Lipids and lipophilic metabolites in human blood plasma from the control group of a Thai sepsis cohort (LC-MS positive mode, late eluting)

Plasma was collected from adults in a prospective infection cohort at a hospital in northeastern Thailand, where melioidosis (Burkholderia pseudomallei infection) commonly causes sepsis. This page covers the study's control group. The late-eluting positive-mode reversed-phase method of a commercial untargeted platform captures complex lipids such as phosphatidylcholines, sphingomyelins, ceramides and acylcarnitines.

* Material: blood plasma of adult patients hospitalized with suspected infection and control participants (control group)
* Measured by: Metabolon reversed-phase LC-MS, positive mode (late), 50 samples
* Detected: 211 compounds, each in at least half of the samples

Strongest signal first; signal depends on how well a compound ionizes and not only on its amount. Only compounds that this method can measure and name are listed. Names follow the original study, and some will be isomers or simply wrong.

rank,compound
1,PC 16:0/18:2
2,PC 16:0/18:1
3,SM 18:1;O2/24:1 or SM 18:2;O2/24:0 (tentative)
4,PC 18:0/18:2 (tentative)
5,PC 16:0/20:4
6,LPC 16:0
7,PC 18:0/20:4
8,SM 34:1;O2
9,PC 16:0/20:3 (tentative)
10,PC 16:0/22:6
11,PC 18:0/18:1
12,SM 18:1;O2/22:0 (tentative)
13,SM 42:3;O2 (tentative)
14,SM 18:1;O2/24:0
15,LPC 18:0
16,SM 18:1;O2/22:1 or SM 18:2;O2/22:0 or SM 16:1;O2/24:1 (tentative)
17,SM 18:1;O2/23:0 (tentative)
18,alpha-Tocopherol
19,PC 18:0/22:6
20,LPC 18:2
21,Cholesterol
22,SM 38:1;O2 (tentative)
23,LPC 18:1
24,SM 18:2;O2/16:0 or SM 18:1;O2/16:1 (tentative)
25,SM 41:2;O2 (tentative)
26,PC 16:0/16:1 (tentative)
27,PC 18:2/18:2
28,SM 18:1;O2/18:0
29,PE P-18:0/20:4 (tentative)
30,PI 18:0/20:4
31,SM 18:1;O2/14:0 or SM 16:1;O2/16:0 (tentative)
32,PE 18:0/20:4
33,LPC 20:4 (tentative)
34,SM 39:1;O2 (tentative)
35,PE 18:0/18:2 (tentative)
36,PC 16:0/16:0
37,SM 18:0;O2/16:0 (tentative)
38,Bilirubin
39,SM 18:1;O2/18:1 or SM 18:2;O2/18:0
40,PC P-16:0/18:2 (tentative)
41,DG 18:1_18:2
42,SM 33:1;O2 (tentative)
43,PC P-16:0/20:4 (tentative)
44,PE P-16:0/20:4 (tentative)
45,PE P-18:0/18:2 (tentative)
46,PC 16:0/18:0
47,PC P-16:0/18:1 (tentative)
48,PC 18:1/22:6 (tentative)
49,LPC 16:1 (tentative)
50,SM 38:2;O2 (tentative)
51,PE 16:0/20:4 (tentative)
52,SM 35:1;O2
53,SM 18:2;O2/24:2 (tentative)
54,PC P-16:0/16:0 (tentative)
55,SM 36:0;O2 (tentative)
56,PE 18:0/18:1
57,PE 16:0/18:1
58,PI 18:0/18:2
59,HexCer 18:1;O2/16:0
60,DG 18:1_18:1 (tentative)
61,SM 37:1;O2 (tentative)
62,Cer 18:1;O2/16:0
63,PE 16:0/22:6 (tentative)
64,PC 14:0/20:4 (tentative)
65,PC 14:0/16:0
66,PI 16:0/20:4 (tentative)
67,Cer 42:3;O2 (tentative)
68,PE 16:0/18:2
69,SM 18:0;O2/22:0 (tentative)
70,Carotene diol
71,Retinol
72,DG 18:1_20:4 (tentative)
73,DG 16:0_18:2 (tentative)
74,gamma-Tocopherol or beta-Tocopherol
75,CAR 18:1
76,SM 40:3;O2 (tentative)
77,SM 18:2;O2/23:1 (tentative)
78,LacCer 18:1;O2/16:0
79,CAR 16:0
80,DG 18:2_20:4 (tentative)
81,LPE 18:2 (tentative)
82,SM 39:2;O2 (tentative)
83,PI 16:0/18:1 (tentative)
84,PE 18:0/22:6 (tentative)
85,LPE 18:0
86,LPC P-16:0 (tentative)
87,PE P-18:0/18:1
88,LPE 20:4 (tentative)
89,PE 18:1/20:4 (tentative)
90,Cer 18:1;O2/18:0 (tentative)
91,PE P-16:0/18:1 (tentative)
92,SM 38:0;O2 (tentative)
93,beta-Cryptoxanthin
94,PE 18:1/18:2 (tentative)
95,PI 18:0/18:1 (tentative)
96,LPE 16:0
97,SM 32:2;O2 (tentative)
98,DG 18:2_18:2 (tentative)
99,Bilirubin (tentative)
100,LPE 18:1
101,Piperine
102,CAR 18:2 (tentative)
103,PE P-16:0/18:2 (tentative)
104,CAR 10:1
105,PI 16:0/18:2
106,CAR 8:0
107,DG 16:0_18:1 (tentative)
108,LacCer 18:1;O2/24:1 (tentative)
109,Palmitoylcholine
110,CAR 10:0
111,PC 18:2/18:3 (tentative)
112,DG 16:0_20:4 (tentative)
113,HexCer 18:1;O2/24:1;OH (tentative)
114,HexCer 18:2;O2/22:0 (tentative)
115,SM 18:0;O2/14:0 (tentative)
116,SM 18:2;O2/18:1 (tentative)
117,CAR 12:0
118,HexCer 18:1;O2/18:0
119,CAR 18:0
120,CAR 14:1 (tentative)
121,DG 18:2_22:6 (tentative)
122,Linoleoylcholine (tentative)
123,DG 16:1_18:2 (tentative)
124,SM 18:1;O2/16:0;O (tentative)
125,Cer 40:2;O2 (tentative)
126,Sphingosine 1-phosphate
127,PC P-16:0/16:1 (tentative)
128,SM 43:1;O2 (tentative)
129,LPC 18:3 (tentative)
130,"cis-3,4-Methyleneheptanoylcarnitine"
131,Oleoylcholine
132,Arachidonoylcholine
133,CAR 26:0 (tentative)
134,DG 34:3 (tentative)
135,CAR 12:1
136,CAR 16:1 (tentative)
137,Biliverdin
138,CAR 14:0
139,Cer 18:0;O2/16:0
140,Stearoylcholine (tentative)
141,LPE P-18:0 (tentative)
142,DG 16:0_22:6 (tentative)
143,DG 16:1_20:4 (tentative)
144,HexCer 18:2;O2/23:0 (tentative)
145,Cer 18:2;O2/16:0 (tentative)
146,SM 31:1;O2 (tentative)
147,DG 18:2_18:3 (tentative)
148,LPE P-16:0 (tentative)
149,DG 14:0_18:2 (tentative)
150,Cer 18:2;O2/18:0 (tentative)
151,CAR 11:1
152,DG 18:0/20:4 (tentative)
153,CAR 24:0 (tentative)
154,Cholest-4-en-3-one
155,PC 16:1/18:3 (tentative)
156,PE 18:1/22:6 (tentative)
157,CAR 10:0;OH
158,CAR 26:1 (tentative)
159,PE-Cer 18:1;O2/16:0
160,DG 16:1_18:1 (tentative)
161,LacCer 18:1;O2/22:0 (tentative)
162,Cer 18:0;O2/18:0 (tentative)
163,SM 38:3;O2 (tentative)
164,PS 18:0_18:1
165,Docosahexaenoylcholine
166,LPC 24:0
167,SM 33:2;O2 (tentative)
168,CAR 20:4
169,DG 18:1_18:3 (tentative)
170,Cer 32:1;O2 (tentative)
171,CAR 15:0 (tentative)
172,Palmitoyl ethanolamide
173,LPE P-18:1 (tentative)
174,Cer 17:1;O2/16:0 (tentative)
175,DG 16:0_18:3 (tentative)
176,CAR 20:3 (tentative)
177,Sphingosine
178,PE 16:0_18:0 (tentative)
179,DG 14:0_18:1 or DG 16:0_16:1 (tentative)
180,HexCer 18:1;O2/23:1 or HexCer 17:1;O2/24:1 (tentative)
181,Sphinganine 1-phosphate
182,CAR 18:1;DC (tentative)
183,Stearoyl ethanolamide
184,PE 16:0_16:0 (tentative)
185,PE 18:2_18:2 (tentative)
186,CAR 20:1 (tentative)
187,CAR 20:2 (tentative)
188,Oleoyl ethanolamide
189,LacCer 18:1;O2/20:0 (tentative)
190,CAR 18:0;DC (tentative)
191,CAR 24:1 (tentative)
192,Sphinganine
193,CAR 18:3 (tentative)
194,Cer 35:1;O2 (tentative)
195,DG 32:1 (tentative)
196,CAR 16:0;OH
197,Campesterol
198,CAR 18:1;OH
199,CAR 17:0 (tentative)
200,CAR 22:6 (tentative)
201,CAR 20:0 (tentative)
202,CAR 22:4 (tentative)
203,beta-Sitosterol
204,CAR 22:0 (tentative)
205,CAR 22:5 (tentative)
206,Cer 18:1;O2/16:0;OH
207,CAR 9:0
208,Heme
209,Arachidonoyl ethanolamide
210,Retinal
211,SPB 16:1;O2 (tentative)

Phosphatidylcholines with palmitic acid at the first position, together with long-chain sphingomyelins, dominate the list, which fits the phospholipid coat of circulating lipoproteins. Lysophosphatidylcholines, alpha-tocopherol and cholesterol also rank high. Neutral lipids such as cholesterol ionize poorly in this mode, so ranks reflect detectability as well as amount.